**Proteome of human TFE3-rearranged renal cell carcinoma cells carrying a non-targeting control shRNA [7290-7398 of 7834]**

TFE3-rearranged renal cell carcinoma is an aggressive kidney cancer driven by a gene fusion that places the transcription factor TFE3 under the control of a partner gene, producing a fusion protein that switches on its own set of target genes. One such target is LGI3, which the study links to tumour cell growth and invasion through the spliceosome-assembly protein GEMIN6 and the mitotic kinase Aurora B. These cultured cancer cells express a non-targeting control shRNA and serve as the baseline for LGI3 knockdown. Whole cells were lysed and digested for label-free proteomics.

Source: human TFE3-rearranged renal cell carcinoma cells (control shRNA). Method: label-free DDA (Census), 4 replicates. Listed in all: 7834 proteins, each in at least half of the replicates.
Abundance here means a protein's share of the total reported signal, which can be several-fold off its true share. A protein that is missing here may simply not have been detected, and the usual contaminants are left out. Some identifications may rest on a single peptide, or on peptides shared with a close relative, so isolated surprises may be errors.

Methyltransferase-like 26 (METTL26) [Q96S19]: 2.1 ppm, found in 3 of 4; Breast carcinoma-amplified sequence 1 (BCAS1) [O75363]: 2.1 ppm, found in 2 of 4; Peroxisomal membrane protein 11A (PEX11A) [O75192]: 2.1 ppm, found in 2 of 4; Phospholipid phosphatase 1 (PLPP1) [O14494]: 2.1 ppm, found in 3 of 4; Prostate tumor-overexpressed gene 1 protein (PTOV1) [Q86YD1]: 2.1 ppm, found in 3 of 4; PHD finger protein 19 (PHF19) [Q5T6S3]: 2.1 ppm, found in 3 of 4; Nuclear envelope phosphatase-regulatory subunit 1 (CNEP1R1) [Q8N9A8]: 2.1 ppm, found in 3 of 4; [Pyruvate dehydrogenase (acetyl-transferring)] kinase isozyme 1, mitochondrial (PDK1) [Q15118]: 2.1 ppm; Lysine-specific demethylase 4D (KDM4D) [Q6B0I6]: 2.1 ppm, found in 2 of 4; Elongator complex protein 6 (ELP6) [Q0PNE2]: 2.1 ppm, found in 3 of 4; Tyrosine-protein kinase Fer (FER) [P16591]: 2.1 ppm; AP-1 complex subunit sigma-2 (AP1S2) [P56377]: 2.1 ppm, found in 3 of 4; Influenza virus NS1A-binding protein (IVNS1ABP) [Q9Y6Y0]: 2.1 ppm, found in 2 of 4; Zinc finger protein 430 (ZNF430) [Q9H8G1]: 2 ppm, found in 2 of 4; Heat shock factor protein 4 (HSF4) [Q9ULV5]: 2 ppm; EARP and GARP complex-interacting protein 1 (EIPR1) [Q53HC9]: 2 ppm, found in 2 of 4; CAP-Gly domain-containing linker protein 3 (CLIP3) [Q96DZ5]: 2 ppm, found in 3 of 4; Very long chain fatty acid elongase 5 (ELOVL5) [Q9NYP7]: 2 ppm, found in 2 of 4.
Protein FAM193B (FAM193B) [Q96PV7]: 2 ppm; Protein YIPF1 (YIPF1) [Q9Y548]: 2 ppm, found in 2 of 4; Metallothionein-1B (MT1B) [P07438]: 2 ppm, found in 2 of 4; UDP-N-acetylglucosamine transferase subunit ALG13 (ALG13) [Q9NP73]: 2 ppm; Tumor necrosis factor receptor type 1-associated DEATH domain protein (TRADD) [Q15628]: 2 ppm, found in 2 of 4; Zinc finger and BTB domain-containing protein 10 (ZBTB10) [Q96DT7]: 2 ppm; Cerebral cavernous malformations 2 protein (CCM2) [Q9BSQ5]: 2 ppm, found in 2 of 4; HEAT repeat-containing protein 3 (HEATR3) [Q7Z4Q2]: 2 ppm, found in 3 of 4; Mpv17-like protein 2 (MPV17L2) [Q567V2]: 2 ppm, found in 2 of 4; AN1-type zinc finger protein 6 (ZFAND6) [Q6FIF0]: 2 ppm, found in 3 of 4; GPI ethanolamine phosphate transferase 1 (PIGN) [O95427]: 2 ppm; Zinc finger FYVE domain-containing protein 21 (ZFYVE21) [Q9BQ24]: 2 ppm, found in 3 of 4; Protein eva-1 homolog B (EVA1B) [Q9NVM1]: 2 ppm, found in 2 of 4; AN1-type zinc finger protein 1 (ZFAND1) [Q8TCF1]: 2 ppm, found in 3 of 4; Kinesin-like protein KIF18A (KIF18A) [Q8NI77]: 2 ppm, found in 2 of 4; Tissue factor pathway inhibitor 2 (TFPI2) [P48307]: 2 ppm, found in 2 of 4; Transcription factor E2F3 (E2F3) [O00716]: 2 ppm, found in 3 of 4; Dolichyl pyrophosphate Glc1Man9GlcNAc2 alpha-1,3-glucosyltransferase (ALG8) [Q9BVK2]: 2 ppm.
E3 ubiquitin-protein ligase RNF149 (RNF149) [Q8NC42]: 2 ppm, found in 3 of 4; Dymeclin (DYM) [Q7RTS9]: 2 ppm, found in 2 of 4; Cyclin-D1-binding protein 1 (CCNDBP1) [O95273]: 2 ppm, found in 3 of 4; Ubiquitin-conjugating enzyme E2 Q2 (UBE2Q2) [Q8WVN8]: 2 ppm, found in 3 of 4; Zinc finger and BTB domain-containing protein 7B (ZBTB7B) [O15156]: 2 ppm; Protein-associating with the carboxyl-terminal domain of ezrin (SCYL3) [Q8IZE3]: 1.9 ppm, found in 3 of 4; Reticulophagy regulator 2 (RETREG2) [Q8NC44]: 1.9 ppm, found in 3 of 4; A-kinase anchor protein 7 isoforms alpha and beta (AKAP7) [O43687]: 1.9 ppm, found in 3 of 4; Uncharacterized protein KIAA0930 (KIAA0930) [Q6ICG6]: 1.9 ppm, found in 3 of 4; Zinc finger protein RFP (TRIM27) [P14373]: 1.9 ppm, found in 3 of 4; Ribonuclease P protein subunit p40 (RPP40) [O75818]: 1.9 ppm, found in 2 of 4; Laforin, isoform 9 (EPM2A) [B3EWF7]: 1.9 ppm, found in 3 of 4; Y-box-binding protein 2 (YBX2) [Q9Y2T7]: 1.9 ppm, found in 2 of 4; Probable RNA polymerase II nuclear localization protein SLC7A6OS (SLC7A6OS) [Q96CW6]: 1.9 ppm, found in 3 of 4; Myeloid differentiation primary response protein MyD88 (MYD88) [Q99836]: 1.9 ppm; Protein phosphatase 1 regulatory subunit 3G (PPP1R3G) [B7ZBB8]: 1.9 ppm, found in 3 of 4; CKLF-like MARVEL transmembrane domain-containing protein 4 (CMTM4) [Q8IZR5]: 1.9 ppm, found in 2 of 4; Ras-related protein Rab-9B (RAB9B) [Q9NP90]: 1.9 ppm, found in 2 of 4.
Scavenger receptor class F member 2 (SCARF2) [Q96GP6]: 1.9 ppm; Lysophospholipase D GDPD1 (GDPD1) [Q8N9F7]: 1.9 ppm; MOB kinase activator 1A (MOB1A) [Q9H8S9]: 1.9 ppm, found in 3 of 4; Adenylate kinase isoenzyme 5 (AK5) [Q9Y6K8]: 1.9 ppm, found in 2 of 4; Sodium/potassium-transporting ATPase subunit beta-1-interacting protein 2 (NKAIN2) [Q5VXU1]: 1.9 ppm, found in 2 of 4; Transmembrane protein 154 (TMEM154) [Q6P9G4]: 1.8 ppm, found in 3 of 4; LysM and putative peptidoglycan-binding domain-containing protein 3 (LYSMD3) [Q7Z3D4]: 1.8 ppm, found in 2 of 4; TBC1 domain family member 12 (TBC1D12) [O60347]: 1.8 ppm, found in 3 of 4; RING finger and SPRY domain-containing protein 1 (RSPRY1) [Q96DX4]: 1.8 ppm, found in 2 of 4; AKT-interacting protein (AKTIP) [Q9H8T0]: 1.8 ppm, found in 3 of 4; ADP-ribosylation factor-like protein 2 (ARL2) [P36404]: 1.8 ppm, found in 3 of 4; Large neutral amino acids transporter small subunit 4 (SLC43A2) [Q8N370]: 1.8 ppm; EKC/KEOPS complex subunit LAGE3 (LAGE3) [Q14657]: 1.8 ppm, found in 3 of 4; Low-density lipoprotein receptor-related protein 4 (LRP4) [O75096]: 1.8 ppm, found in 3 of 4; S-adenosylmethionine sensor upstream of mTORC1 (SAMTOR) [Q1RMZ1]: 1.8 ppm, found in 3 of 4; Alanyl-tRNA editing protein Aarsd1 (AARSD1) [Q9BTE6]: 1.8 ppm, found in 3 of 4; AP-4 complex accessory subunit RUSC1 (RUSC1) [Q9BVN2]: 1.8 ppm; Nuclear envelope integral membrane protein 2 (NEMP2) [A6NFY4]: 1.8 ppm, found in 3 of 4.
Forkhead box protein J2 (FOXJ2) [Q9P0K8]: 1.8 ppm, found in 3 of 4; ETS-related transcription factor Elf-2 (ELF2) [Q15723]: 1.8 ppm, found in 3 of 4; Diphosphoinositol polyphosphate phosphohydrolase 2 (NUDT4) [Q9NZJ9]: 1.8 ppm; Proline-rich transmembrane protein 3 (PRRT3) [Q5FWE3]: 1.8 ppm; Sigma intracellular receptor 2 (TMEM97) [Q5BJF2]: 1.8 ppm, found in 3 of 4; G protein-coupled receptor kinase 6 (GRK6) [P43250]: 1.8 ppm; Zinc finger-containing ubiquitin peptidase 1 (ZUP1) [Q96AP4]: 1.8 ppm; Protein phosphatase 1 regulatory subunit 14B (PPP1R14B) [Q96C90]: 1.8 ppm, found in 2 of 4; Bone morphogenetic protein receptor type-1A (BMPR1A) [P36894]: 1.8 ppm, found in 3 of 4; Gamma-secretase subunit APH-1B (APH1B) [Q8WW43]: 1.7 ppm, found in 3 of 4; Brain mitochondrial carrier protein 1 (SLC25A14) [O95258]: 1.7 ppm, found in 3 of 4; RNA-binding protein NOB1 (NOB1) [Q9ULX3]: 1.7 ppm; tRNA N(3)-cytidine methyltransferase METTL8, mitochondrial (METTL8) [Q9H825]: 1.7 ppm, found in 3 of 4; Phosphatidylcholine:ceramide cholinephosphotransferase 2 (SGMS2) [Q8NHU3]: 1.7 ppm, found in 3 of 4; Transport and Golgi organization protein 6 homolog (TANGO6) [Q9C0B7]: 1.7 ppm; Inosine triphosphate pyrophosphatase (ITPA) [Q9BY32]: 1.7 ppm; Protein kish-A (TMEM167A) [Q8TBQ9]: 1.7 ppm, found in 2 of 4; E3 ubiquitin-protein ligase RNFT2 (RNFT2) [Q96EX2]: 1.7 ppm, found in 3 of 4.
Polyhomeotic-like protein 3 (PHC3) [Q8NDX5]: 1.7 ppm, found in 2 of 4; Ras association domain-containing protein 3 (RASSF3) [Q86WH2]: 1.7 ppm, found in 2 of 4; tRNA-splicing endonuclease subunit Sen34 (TSEN34) [Q9BSV6]: 1.7 ppm, found in 3 of 4; Growth factor receptor-bound protein 7 (GRB7) [Q14451]: 1.7 ppm, found in 3 of 4; Cdc42 effector protein 3 (CDC42EP3) [Q9UKI2]: 1.7 ppm, found in 2 of 4; CUE domain-containing protein 1 (CUEDC1) [Q9NWM3]: 1.7 ppm; AP-1 complex-associated regulatory protein (AP1AR) [Q63HQ0]: 1.7 ppm, found in 2 of 4; U6 snRNA-associated Sm-like protein LSm5 (LSM5) [Q9Y4Y9]: 1.7 ppm, found in 3 of 4; Protein SREK1IP1 (SREK1IP1) [Q8N9Q2]: 1.7 ppm, found in 3 of 4; DNA-directed RNA polymerase III subunit RPC6 (POLR3F) [Q9H1D9]: 1.7 ppm, found in 2 of 4; AP-4 complex accessory subunit RUSC2 (RUSC2) [Q8N2Y8]: 1.7 ppm, found in 3 of 4; Geminin (GMNN) [O75496]: 1.7 ppm, found in 2 of 4; Bublin coiled-coil protein (BBLN) [Q9BUW7]: 1.7 ppm, found in 3 of 4; DNA-directed RNA polymerase I subunit RPA12 (POLR1H) [Q9P1U0]: 1.6 ppm; TATA box-binding protein-like 1 (TBPL1) [P62380]: 1.6 ppm, found in 2 of 4; Oxytocin receptor (OXTR) [P30559]: 1.6 ppm, found in 3 of 4; Serine/threonine-protein kinase Nek4 (NEK4) [P51957]: 1.6 ppm, found in 3 of 4; Zinc finger protein 639 (ZNF639) [Q9UID6]: 1.6 ppm.
Immunoglobulin superfamily member 3 (IGSF3) [O75054]: 1.6 ppm, found in 2 of 4.